## ARFGAP3, ADP ribosylation factor GTPase activating protein 3 in Chlorocebus sabaeus [A0A0D9R008]

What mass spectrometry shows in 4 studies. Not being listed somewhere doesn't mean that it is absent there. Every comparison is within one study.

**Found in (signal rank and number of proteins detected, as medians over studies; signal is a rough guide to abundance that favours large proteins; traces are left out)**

* Vero E6 cells (Chlorocebus sabaeus with Severe acute respiratory syndrome coronavirus 2): no. 1600 of 4400 (3 studies, 1400 to 2500)
* Vero E6 cells: no. 2600 of 5100 (2 studies, 2500 to 2800)
* COS-7 cells: no. 4100 of 7900 (1 study)